Phosphorylation changes when phosphite is given to phosphate-starved Arabidopsis thaliana suspension cells [1-192 of 384]

Phosphate-starved Arabidopsis thaliana suspension cells were given phosphite, which plants sense and take up like phosphate but cannot use as a phosphorus source. Titanium dioxide-enriched phosphopeptides from these cells were compared with those from cells that stayed starved.

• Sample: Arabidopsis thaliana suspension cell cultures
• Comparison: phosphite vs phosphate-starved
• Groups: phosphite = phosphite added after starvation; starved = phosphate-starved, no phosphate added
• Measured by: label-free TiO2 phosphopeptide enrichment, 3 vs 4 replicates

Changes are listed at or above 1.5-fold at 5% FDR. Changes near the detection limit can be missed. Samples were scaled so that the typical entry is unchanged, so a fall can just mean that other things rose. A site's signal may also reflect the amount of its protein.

Of 2821 phosphorylation sites compared, 221 were higher and 163 lower in “phosphite” than in “starved”.

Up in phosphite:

| gene | residue | accession | protein | fold | replicates agreeing |
| --- | --- | --- | --- | --- | --- |
| PHOS34 | T36 | Q8L4N1 | Universal stress protein PHOS34 | 86-fold | 2/2 |
| PHOS32 | T41 | Q8VYN9 | Universal stress protein PHOS32 | 53-fold | 3/3 |
| GAD1 | S8 | Q42521 | Glutamate decarboxylase 1 | 51-fold | 3/3 |
| PCK1 | T66 | Q9T074 | Phosphoenolpyruvate carboxykinase (ATP) 1 | 47-fold | 3/3 |
| PCK1 | S62 | Q9T074 | Phosphoenolpyruvate carboxykinase (ATP) 1 | 38-fold | 3/3 |
| PCK1 | T65 | Q9T074 | Phosphoenolpyruvate carboxykinase (ATP) 1 | 36-fold | 3/3 |
| GAD1 | S13 | Q42521 | Glutamate decarboxylase 1 | 30-fold | 3/3 |
| PHOS32 | S30 | Q8VYN9 | Universal stress protein PHOS32 | 29-fold | 2/2 |
| NUCL1 | S130 | Q9FVQ1 | Nucleolin 1 | 28-fold | 3/3 |
| NUCL1 | S131 | Q9FVQ1 | Nucleolin 1 | 26-fold | 3/3 |
| MIK2 | T745 | Q8VZG8 | MDIS1-interacting receptor like kinase 2 | 24-fold | 3/3 |
| At2g40430 | S214 | O22892 | Ribosome biogenesis protein NOP53 | 20-fold | 3/3 |
| NUCL1 | S71 | Q9FVQ1 | Nucleolin 1 | 20-fold | 3/3 |
| At1g66680 | S54 | AT1G66680 | S-adenosyl-L-methionine-dependent methyltransferases superfamily protein | 20-fold | 3/3 |
| NUCL1 | S123 | Q9FVQ1 | Nucleolin 1 | 18-fold | 3/3 |
| At5g24010 | T449 | Q9FLW0 | Probable receptor-like protein kinase At5g24010 | 18-fold | 3/3 |
| BHP | S453 | Q93Z30 | Serine/threonine-protein kinase 12 | 17-fold | 3/3 |
| SKIP | S233 | O80653 | SNW/SKI-interacting protein | 16-fold | 2/2 |
| At5g24010 | S442 | Q9FLW0 | Probable receptor-like protein kinase At5g24010 | 16-fold | 3/3 |
| CINV1 | S74 | Q9LQF2 | Alkaline/neutral invertase CINV1 | 16-fold | 3/3 |
| RBOHD | S343 and/or S347 | Q9FIJ0 | Respiratory burst oxidase homolog protein D | 15-fold | 3/3 |
| PHO1-H5 | S63 | Q6R8G5 | Phosphate transporter PHO1 homolog 5 | 14-fold | 3/3 |
| At1g13160 | Y248 and/or S261 | AT1G13160 | ARM repeat superfamily protein | 14-fold | 3/3 |
| G6PD6 | S18 | Q9FJI5 | Glucose-6-phosphate 1-dehydrogenase 6, cytoplasmic | 14-fold | 2/2 |
| IRE | S559 | Q9LE81 | Probable serine/threonine protein kinase IRE | 14-fold | 2/2 |
| IRE | S558 | Q9LE81 | Probable serine/threonine protein kinase IRE | 14-fold | 2/2 |
| At5g24010 | S469 | Q9FLW0 | Probable receptor-like protein kinase At5g24010 | 14-fold | 3/3 |
| SCL33 | S271 and/or S273 | Q9SEU4 | Serine/arginine-rich SC35-like splicing factor SCL33 | 13-fold | 2/2 |
| TMK1 | S514 | P43298 | Receptor protein kinase TMK1 | 13-fold | 3/3 |
| HSP70-7 | T715 | Q9LTX9 | Heat shock 70 kDa protein 7, chloroplastic | 13-fold | 3/3 |
| NUCL1 | S69 | Q9FVQ1 | Nucleolin 1 | 13-fold | 3/3 |
| FKBP43 | S147 | F4J9Q6 | Peptidyl-prolyl cis-trans isomerase FKBP43 | 12-fold | 2/2 |
| At1g66680 | S45 and/or S47 | AT1G66680 | S-adenosyl-L-methionine-dependent methyltransferases superfamily protein | 12-fold | 3/3 |
| G6PD6 | S12 | Q9FJI5 | Glucose-6-phosphate 1-dehydrogenase 6, cytoplasmic | 11-fold | 3/3 |
| At1g19990 | S178 and/or S179 and/or T187 | AT1G19990 | nucleolin | 11-fold | 2/2 |
| At1g18700 | S694 | AT1G18700 | DNAJ heat shock N-terminal domain-containing protein | 11-fold | 2/2 |
| At3g03570 | S337 | AT3G03570 | signal transducer%2C putative (DUF3550/UPF0682) | 11-fold | 2/2 |
| At3g03570 | S342 | AT3G03570 | signal transducer%2C putative (DUF3550/UPF0682) | 11-fold | 2/2 |
| FKBP43 | S110 and/or S112 | F4J9Q6 | Peptidyl-prolyl cis-trans isomerase FKBP43 | 11-fold | 3/3 |
| At4g11680 | S48 and/or S53 | Q93Z92 | E3 ubiquitin-protein ligase At4g11680 | 11-fold | 2/2 |
| CPK5 | T544 and/or S552 | Q38871 | Calcium-dependent protein kinase 5 | 11-fold | 3/3 |
| LOH2 | S291 | Q9LJK3 | Ceramide synthase LOH2 | 11-fold | 2/2 |
| ACBP4 | T493 | Q9MA55 | Acyl-CoA-binding domain-containing protein 4 | 10-fold | 3/3 |
| SR34 | S285 | O22315 | Serine/arginine-rich-splicing factor SR34 | 10-fold | 2/2 |
| TMK1 | S519 | P43298 | Receptor protein kinase TMK1 | 10-fold | 3/3 |
| MSL6 | T119 | Q9SYM1 | Mechanosensitive ion channel protein 6 | 10-fold | 2/2 |
| At5g24010 | S468 | Q9FLW0 | Probable receptor-like protein kinase At5g24010 | 10-fold | 3/3 |
| NRPA1 | S1331 | Q9SVY0 | DNA-directed RNA polymerase I subunit 1 | 10-fold | 2/2 |
| At1g50660 | S62 and/or T66 | AT1G50660 | actin cytoskeleton-regulatory complex pan-like protein | 9.8-fold | 2/2 |
| At1g18700 | S690 | AT1G18700 | DNAJ heat shock N-terminal domain-containing protein | 9.7-fold | 2/2 |
| At1g72790 | S158 | AT1G72790 | hydroxyproline-rich glycoprotein family protein | 9.7-fold | 3/3 |
| At5g18500 | S51 | Q8LEB6 | Probable receptor-like protein kinase At5g18500 | 9.6-fold | 3/3 |
| At1g20760 | S866 | AT1G20760 | Calcium-binding EF hand family protein | 9.6-fold | 2/2 |
| CDKC-2 | T198 | Q8W4P1 | Cyclin-dependent kinase C-2 | 9.4-fold | 2/2 |
| AT1G17210.1 | S762 and/or S767 | AT1G17210.1 | IAP-like protein 1 | 9.4-fold | 3/3 |
| AT3G48050.2 | S649 | AT3G48050.2 | protein SUO | 9.3-fold | 2/2 |
| TMK1 | S516 | P43298 | Receptor protein kinase TMK1 | 9.2-fold | 3/3 |
| G6PD6 | T13 | Q9FJI5 | Glucose-6-phosphate 1-dehydrogenase 6, cytoplasmic | 9.1-fold | 3/3 |
| At4g37090 | S104 and/or S106 | AT4G37090 | UDP-N-acetylmuramoyl-L-alanyl-D-glutamate-2%2C 6-diaminopimelate ligase | 9-fold | 3/3 |
| CYP95 | S765 | Q8RWY7 | Peptidyl-prolyl cis-trans isomerase CYP95 | 8.4-fold | 3/3 |
| TMK3 | S517 and/or S519 and/or S520 | Q9SIT1 | Receptor-like kinase TMK3 | 8.2-fold | 3/3 |
| At1g50570 | S359 and/or T372 | AT1G50570 | Calcium-dependent lipid-binding (CaLB domain) family protein | 8.2-fold | 3/3 |
| At3g07660 | S277 | AT3G07660 | flocculation protein (DUF1296) | 8.2-fold | 3/3 |
| ACBP4 | S501 | Q9MA55 | Acyl-CoA-binding domain-containing protein 4 | 8-fold | 3/3 |
| At2g38610 | S256 | Q9ZVI3 | KH domain-containing protein At2g38610 | 7.9-fold | 3/3 |
| At2g29210 | S620 | AT2G29210 | splicing factor PWI domain-containing protein | 7.9-fold | 3/3 |
| PIP5K8 | S282 and/or S288 | Q8RY89 | Phosphatidylinositol 4-phosphate 5-kinase 8 | 7.6-fold | 2/2 |
| TIF3B1 | S684 | Q9C5Z1 | Eukaryotic translation initiation factor 3 subunit B | 7.6-fold | 3/3 |
| HDT2 | T102 and/or S103 and/or S104 | Q56WH4 | Histone deacetylase HDT2 | 7.5-fold | 3/3 |
| VQ33 | S178 and/or T181 | Q9FHZ3 | VQ motif-containing protein 33 | 7.4-fold | 3/3 |
| At2g29210 | S629 | AT2G29210 | splicing factor PWI domain-containing protein | 7.3-fold | 2/2 |
| At4g37210 | S415 and/or S416 | AT4G37210 | Tetratricopeptide repeat (TPR)-like superfamily protein | 7.3-fold | 2/2 |
| NUP133 | S28 and/or T31 | F4IGA5 | Nuclear pore complex protein NUP133 | 7.2-fold | 2/2 |
| PBL19 | T50 | Q9LTC0 | Probable serine/threonine-protein kinase PBL19 | 7.1-fold | 3/3 |
| At2g38610 | S83 | Q9ZVI3 | KH domain-containing protein At2g38610 | 7.1-fold | 3/3 |
| ACBP4 | S503 | Q9MA55 | Acyl-CoA-binding domain-containing protein 4 | 7-fold | 3/3 |
| At4g22290 | S142 and/or S150 | AT4G22290 | Ubiquitin-specific protease family C19-related protein | 6.8-fold | 2/2 |
| MPK15 | T252 | Q9C9U4 | Mitogen-activated protein kinase 15 | 6.7-fold | 3/3 |
| CFM9 | S283 | Q9LT57 | CRM-domain containing factor CFM9, mitochondrial | 6.7-fold | 3/3 |
| RPS3 | S112 | Q95749 | Small ribosomal subunit protein uS3m | 6.6-fold | 3/3 |
| RPS3 | S113 | Q95749 | Small ribosomal subunit protein uS3m | 6.6-fold | 3/3 |
| At3g12590 | S129 and/or S142 | AT3G12590 | Uncharacterized protein | 6.5-fold | 3/3 |
| XRCC4 | S225 and/or T226 | Q682V0 | DNA repair protein XRCC4 | 6.5-fold | 2/2 |
| At5g38640 | S220 | AT5G38640 | NagB/RpiA/CoA transferase-like superfamily protein | 6.4-fold | 3/3 |
| AT1G80710.1 | S100 | AT1G80710.1 | DROUGHT SENSITIVE 1 | 6.4-fold | 2/2 |
| At2g35658 | S11 | AT2G35658 | transmembrane protein | 6.2-fold | 2/2 |
| PI4KG7 | S120 and/or S125 | Q9SI52 | Phosphatidylinositol 4-kinase gamma 7 | 6.1-fold | 2/2 |
| At4g22730 | S350 | AT4G22730 | Leucine-rich repeat protein kinase family protein | 6.1-fold | 3/3 |
| PVA22 | T138 | B9DHD7 | Vesicle-associated protein 2-2 | 6.1-fold | 3/3 |
| PWP2 | S275 | Q8VYZ5 | Periodic tryptophan protein 2 | 6.1-fold | 2/2 |
| At4g26650 | S294 | AT4G26650 | RNA-binding (RRM/RBD/RNP motifs) family protein | 6-fold | 3/3 |
| At2g21500 | S105 and/or S108 | AT2G21500 | RING/U-box superfamily protein | 5.7-fold | 2/2 |
| KIN5D | T19 | Q9LZU5 | Kinesin-like protein KIN-5D | 5.4-fold | 3/3 |
| ERF1-2 | S425 | Q9LPV8 | Eukaryotic peptide chain release factor subunit 1-2 | 5.4-fold | 3/3 |
| CPK28 | S515 | Q9FKW4 | Calcium-dependent protein kinase 28 | 5.4-fold | 3/3 |
| CYP95 | S389 and/or S393 | Q8RWY7 | Peptidyl-prolyl cis-trans isomerase CYP95 | 5.4-fold | 2/2 |

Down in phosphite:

| symbol | site | accession | protein | fold | replicates agreeing |
| --- | --- | --- | --- | --- | --- |
| At5g09960 | S67 | AT5G09960 | sorbin/SH3 domain protein | 61-fold | 2/2 |
| PLPZETA2 | S634 | Q9M9W8 | Phospholipase D zeta 2 | 15-fold | 3/3 |
| At1g33470 | S93 | AT1G33470 | RNA-binding (RRM/RBD/RNP motifs) family protein | 14-fold | 2/2 |
| AT5G43310.5 | S761 | AT5G43310.5 | COP1-interacting protein-like protein | 12-fold | 2/2 |
| AT5G43310.5 | S755 | AT5G43310.5 | COP1-interacting protein-like protein | 12-fold | 2/2 |
| AT4G14920.2 | S472 | AT4G14920.2 | Acyl-CoA N-acyltransferase with RING/FYVE/PHD-type zinc finger protein | 9.8-fold | 3/3 |
| At1g76810 | Y40 | AT1G76810 | eukaryotic translation initiation factor 2 (eIF-2) family protein | 9.4-fold | 2/2 |
| At1g76810 | S47 | AT1G76810 | eukaryotic translation initiation factor 2 (eIF-2) family protein | 8.6-fold | 2/2 |
| At5g09620 | S16 | AT5G09620 | Octicosapeptide/Phox/Bem1p family protein | 8.5-fold | 2/2 |
| At5g62820 | S43 | Q501G6 | CASP-like protein 4A2 | 8.1-fold | 3/3 |
| At3g02880 | S618 | Q9M8T0 | Probable inactive receptor kinase At3g02880 | 7.4-fold | 2/2 |
| CLASP | S1051 | Q8RWY6 | CLIP-associated protein | 7.2-fold | 2/2 |
| NUP96 | S523 | Q8LLD0 | Nuclear pore complex protein NUP96 | 6.9-fold | 2/2 |
| EXO70A1 | S540 | Q9LZD3 | Exocyst complex component EXO70A1 | 6.8-fold | 3/3 |
| AT3G50590.2 | S1132 | AT3G50590.2 | Transducin/WD40 repeat-like superfamily protein | 6.8-fold | 3/3 |
| AGD14 | S157 | Q8RXE7 | Probable ADP-ribosylation factor GTPase-activating protein AGD14 | 6.7-fold | 3/3 |
| APUM5 | S177 and/or S178 | Q9LJX4 | Pumilio homolog 5 | 6.7-fold | 2/2 |
| BRM | T2117 | Q6EVK6 | ATP-dependent helicase BRM | 6.7-fold | 3/3 |
| ALB3 | S424 | Q8LBP4 | Inner membrane protein ALBINO3, chloroplastic | 6.5-fold | 2/2 |
| SD22 | S790 and/or S796 | Q39203 | G-type lectin S-receptor-like serine/threonine-protein kinase SD2-2 | 6.2-fold | 3/3 |
| SCD2 | T567 | Q8RWD5 | Coiled-coil domain-containing protein SCD2 | 6.1-fold | 3/3 |
| KINB1 | S42 | Q84VQ1 | SNF1-related protein kinase regulatory subunit beta-1 | 6-fold | 3/3 |
| TRM9 | S38 | Q94A09 | tRNA (carboxymethyluridine(34)-5-O)-methyltransferase | 5.7-fold | 2/2 |
| LIG4 | S987 and/or T991 and/or S997 | Q9LL84 | DNA ligase 4 | 5.7-fold | 2/2 |
| SPS1 | S722 | Q94BT0 | Sucrose-phosphate synthase 1 | 5.5-fold | 2/2 |
| AT5G01400.2 | T216 | AT5G01400.2 | HEAT repeat-containing protein | 5.5-fold | 3/3 |
| HMGB1 | S129 | O49595 | High mobility group B protein 1 | 5.4-fold | 2/2 |
| TAF2 | T1179 | Q8LPF0 | Transcription initiation factor TFIID subunit 2 | 5.3-fold | 3/3 |
| AT3G50590.2 | S1133 | AT3G50590.2 | Transducin/WD40 repeat-like superfamily protein | 5.3-fold | 3/3 |
| At2g02170 | S173 | AT2G02170 | Remorin family protein | 5.2-fold | 2/2 |
| ROPGAP7 | T561 | Q8RWQ4 | Rho GTPase-activating protein 7 | 5.1-fold | 3/3 |
| AGD14 | S153 | Q8RXE7 | Probable ADP-ribosylation factor GTPase-activating protein AGD14 | 5.1-fold | 3/3 |
| PDS5C | S435 and/or S436 | Q8GUP3 | Sister chromatid cohesion protein PDS5 homolog C | 5.1-fold | 3/3 |
| PI4KA1 | S268 | Q9SXA1 | Phosphatidylinositol 4-kinase alpha 1 | 5-fold | 2/2 |
| HAG1 | S76 | Q9AR19 | Histone acetyltransferase GCN5 | 5-fold | 2/2 |
| TAF2 | S1180 | Q8LPF0 | Transcription initiation factor TFIID subunit 2 | 4.9-fold | 3/3 |
| CRK2 | S48 | Q9LJL9 | CDPK-related kinase 2 | 4.9-fold | 3/3 |
| AHL11 | S129 | Q8L7L5 | AT-hook motif nuclear-localized protein 11 | 4.9-fold | 2/2 |
| SPI | S2709 | F4HZB2 | Protein SPIRRIG | 4.9-fold | 2/2 |
| At4g14200 | S748 and/or S753 | AT4G14200 | Pentatricopeptide repeat (PPR) superfamily protein | 4.8-fold | 3/3 |
| At5g62820 | S28 and/or S31 | Q501G6 | CASP-like protein 4A2 | 4.8-fold | 2/2 |
| TIFY3B | S95 | Q9C5K8 | Protein TIFY 3B | 4.8-fold | 2/2 |
| At5g62820 | S47 | Q501G6 | CASP-like protein 4A2 | 4.7-fold | 3/3 |
| At5g26740 | S365 | AT5G26740 | organic solute transporter ostalpha protein (DUF300) | 4.7-fold | 2/2 |
| AT5G43310.5 | S753 | AT5G43310.5 | COP1-interacting protein-like protein | 4.7-fold | 3/3 |
| CKL5 | Y395 | Q9ZUP4 | Casein kinase 1-like protein 5 | 4.6-fold | 2/2 |
| At3g10030 | S264 and/or S266 and/or S267 | AT3G10030 | aspartate/glutamate/uridylate kinase family protein | 4.6-fold | 2/2 |
| HOS1 | T901 and/or T909 | Q84JU6 | E3 ubiquitin-protein ligase HOS1 | 4.5-fold | 3/3 |
| At1g79020 | S316 | AT1G79020 | Enhancer of polycomb-like transcription factor protein | 4.5-fold | 2/2 |
| At2g25670 | T256 | AT2G25670 | (thale cress) hypothetical protein | 4.5-fold | 2/2 |
| E2FB | S453 | Q9FV71 | Transcription factor E2FB | 4.5-fold | 3/3 |
| TAF2 | S1181 | Q8LPF0 | Transcription initiation factor TFIID subunit 2 | 4.4-fold | 3/3 |
| AGD14 | Y154 | Q8RXE7 | Probable ADP-ribosylation factor GTPase-activating protein AGD14 | 4.4-fold | 3/3 |
| SCAR2 | T395 | Q5XPJ9 | Protein SCAR2 | 4.4-fold | 2/2 |
| CPSF100 | S422 | Q9LKF9 | Cleavage and polyadenylation specificity factor subunit 2 | 4.3-fold | 3/3 |
| UBC23 | S704 | Q9ZVX1 | Probable ubiquitin-conjugating enzyme E2 23 | 4.3-fold | 2/2 |
| CRK2 | T55 | Q9LJL9 | CDPK-related kinase 2 | 4.3-fold | 3/3 |
| CRK8 | S78 and/or T82 | Q9FX86 | CDPK-related kinase 8 | 4.3-fold | 2/2 |
| EDR2 | T137 | F4JSE7 | Protein ENHANCED DISEASE RESISTANCE 2 | 4.3-fold | 2/2 |
| EDR2 | S139 and/or S140 and/or S141 | F4JSE7 | Protein ENHANCED DISEASE RESISTANCE 2 | 4.3-fold | 2/2 |
| TAF2 | S1183 | Q8LPF0 | Transcription initiation factor TFIID subunit 2 | 4.3-fold | 3/3 |
| TOL6 | S147 | O80910 | TOM1-like protein 6 | 4.2-fold | 2/2 |
| TIFY3B | T94 | Q9C5K8 | Protein TIFY 3B | 4.1-fold | 2/2 |
| At3g26490 | S376 and/or S378 | Q9LIM6 | BTB/POZ domain-containing protein At3g26490 | 4.1-fold | 3/3 |
| At3g21290 | S224 and/or S225 | AT3G21290 | dentin sialophosphoprotein-like protein | 4.1-fold | 2/2 |
| NET1D | S1529 | F4HZB5 | Protein NETWORKED 1D | 4-fold | 3/3 |
| PAT08 | T391 | Q9SB58 | Protein S-acyltransferase 8 | 4-fold | 2/2 |
| YY1 | T357 | Q2V3L3 | Zinc finger transcription factor YY1 | 4-fold | 3/3 |
| ROPGAP7 | S567 and/or S568 | Q8RWQ4 | Rho GTPase-activating protein 7 | 4-fold | 3/3 |
| PDS5A | S1274 | B6EUB3 | Sister chromatid cohesion protein PDS5 homolog A | 3.9-fold | 3/3 |
| AT5G01400.2 | T224 | AT5G01400.2 | HEAT repeat-containing protein | 3.8-fold | 3/3 |
| AT5G01400.2 | S223 | AT5G01400.2 | HEAT repeat-containing protein | 3.8-fold | 3/3 |
| ILA | S2695 | F4I893 | Protein ILITYHIA | 3.8-fold | 3/3 |
| ILA | S2684 and/or S2687 and/or S2689 | F4I893 | Protein ILITYHIA | 3.8-fold | 3/3 |
| UGT80A2 | S88 and/or S89 | Q9M8Z7 | Sterol 3-beta-glucosyltransferase UGT80A2 | 3.8-fold | 3/3 |
| At4g13350 | S159 | AT4G13350 | NSP (nuclear shuttle protein)-interacting GTPase | 3.8-fold | 3/3 |
| At2g42690 | T174 | Q9SJI7 | Phospholipase A1-IIdelta | 3.8-fold | 3/3 |
| TOL6 | S151 | O80910 | TOM1-like protein 6 | 3.7-fold | 2/2 |
| HAG1 | T75 | Q9AR19 | Histone acetyltransferase GCN5 | 3.7-fold | 3/3 |
| UPL3 | S80 | Q6WWW4 | E3 ubiquitin-protein ligase UPL3 | 3.7-fold | 2/2 |
| PDS5C | T557 | Q8GUP3 | Sister chromatid cohesion protein PDS5 homolog C | 3.7-fold | 3/3 |
| CKL5 | S382 | Q9ZUP4 | Casein kinase 1-like protein 5 | 3.7-fold | 2/2 |
| ATG13A | S337 | Q9SCK0 | Autophagy-related protein 13a | 3.6-fold | 3/3 |
| YY1 | T342 | Q2V3L3 | Zinc finger transcription factor YY1 | 3.6-fold | 3/3 |
| At5g28040 | S14 | F4K5T4 | Probable transcription factor At5g28040 | 3.6-fold | 3/3 |
| SEC5A | S208 | Q8S3U9 | Exocyst complex component SEC5A | 3.5-fold | 3/3 |
| ABCG3 | S88 and/or S90 and/or S93 | Q9ZUU9 | ABC transporter G family member 3 | 3.5-fold | 3/3 |
| ATG13A | S341 | Q9SCK0 | Autophagy-related protein 13a | 3.5-fold | 3/3 |
| At3g17712 | Y89 | AT3G17712 | Protein NRDE2 homolog | 3.5-fold | 3/3 |
| PUX5 | S144 | Q7Y175 | Plant UBX domain-containing protein 5 | 3.4-fold | 3/3 |
| UBP3 | S145 | O24454 | Ubiquitin carboxyl-terminal hydrolase 3 | 3.4-fold | 3/3 |
| KINB1 | S53 | Q84VQ1 | SNF1-related protein kinase regulatory subunit beta-1 | 3.3-fold | 3/3 |
| EPSIN2 | S282 | Q67YI9 | Clathrin interactor EPSIN 2 | 3.3-fold | 3/3 |
| SPS2 | S713 | Q9FY54 | Probable sucrose-phosphate synthase 2 | 3.3-fold | 3/3 |
| At2g42690 | S180 | Q9SJI7 | Phospholipase A1-IIdelta | 3.3-fold | 3/3 |
| UBP3 | S144 | O24454 | Ubiquitin carboxyl-terminal hydrolase 3 | 3.3-fold | 3/3 |

Phosphite strongly raises phosphorylation on the universal stress proteins PHOS32 and PHOS34, on three adjacent PCK1 sites and on several nucleolin NUCL1 sites. A site on the phosphate exporter homolog PHO1-H5 also rises. The decrease at phospholipase D zeta 2 S634 may partly reflect lower amounts of the protein itself under phosphite.